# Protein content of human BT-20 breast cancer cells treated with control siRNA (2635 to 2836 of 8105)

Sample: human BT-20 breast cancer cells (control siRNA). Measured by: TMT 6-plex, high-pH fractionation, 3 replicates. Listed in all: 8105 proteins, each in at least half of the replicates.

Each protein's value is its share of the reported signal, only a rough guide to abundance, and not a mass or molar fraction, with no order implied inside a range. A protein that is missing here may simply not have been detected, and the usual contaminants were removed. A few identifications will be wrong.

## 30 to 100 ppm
- ABCB7
- ABHD11
- ACTR1B
- ADGRE5
- AFAP1
- ALDH16A1
- ALKBH5
- ANAPC1
- ANP32B
- APOL2
- APPL2
- ARHGAP21
- ARHGEF11
- ARPC5
- ASAH1
- ASL
- ASPSCR1
- ATF2
- ATG7
- ATP8B1
- BAG5
- BCL9L
- BUD31
- C1GALT1
- C2CD2
- CASKIN2
- CCDC86
- CCDC9
- CCDC91
- CD47
- CDK12
- CDK5
- CDK5RAP1
- CDKN2AIP
- CENPB
- CEP170B
- CHD6
- CHTF18
- CMPK1
- CMTR1
- COG3
- COL12A1
- CPSF7
- CTSC
- CWC15
- CYC1
- DBR1
- DMD
- DNAAF5
- DNAJC1
- DNAJC9
- DNASE2
- DPF2
- EDC3
- EFL1
- EIF2B3
- ERCC3
- ERCC5
- FDPS
- FECH
- FN3KRP
- FOXK1
- FUCA2
- FYTTD1
- GBE1
- GCLC
- GGT1
- GNA11
- GNL2
- GSE1
- H6PD
- HACL1
- HEATR3
- HMG20A
- HSDL1
- HSPBP1
- IGF2BP1
- IQGAP3
- IWS1
- JPT2
- KDM2A
- KIDINS220
- KIF3A
- KLC2
- KMO
- KMT2D
- LARP4
- LCN2
- LLGL1
- LRRC40
- LRSAM1
- LSM14A
- LSR
- MCM3AP
- MCTS1
- MFN2
- MICAL1
- MICALL1
- MIS18BP1
- MMP15
- MON1B
- MRPL38
- MRPL45
- MRPS18B
- MRTFB
- MUC1
- MYEF2
- NAA10
- NAA35
- NAP1L1
- NCBP3
- NDUFA4
- NDUFA5
- NDUFAF7
- NEK9
- NHS
- NMD3
- NOC4L
- NOM1
- NSA2
- NUP37
- NUP62
- OSBPL8
- P3H1
- P3H2
- PAPOLA
- PAPSS1
- PAXX
- PCCB
- PCDH1
- PCIF1
- PEA15
- PFDN4
- PHYH
- PNO1
- POLE
- PPCS
- PPIH
- PPP1R18
- PPP1R21
- PPP1R8
- PRKRA
- PSMB9
- PVR
- RABEP2
- RARS2
- RB1CC1
- RBM15B
- RBM42
- RBM8A
- RFC3
- RRP36
- RWDD1
- SAMHD1
- SCAMP4
- SCO1
- SFSWAP
- SIPA1L1
- SMG1
- SNX12
- SPRYD4
- SSR3
- SSR4
- ST14
- ST3GAL4
- STK24
- STRA6
- STRIP1
- TAOK2
- TBC1D2
- TBC1D23
- TBC1D24
- TFAP2C
- TIMM13
- TK2
- TMCO1
- TNPO3
- TOLLIP
- TOMM5
- TPRN
- TRIM4
- TRMT1
- TTK
- TUBGCP2
- TXNL1
- UBR2
- USP48
- VARS2
- VCPIP1
- VPS52
- VPS53
- VTA1
- WASHC2C
- WDR11
- WDR5
- WDR62
- WIPF2
- ZMYM3
- ZNF207
- ZNF384
- ZNF800
- ZNFX1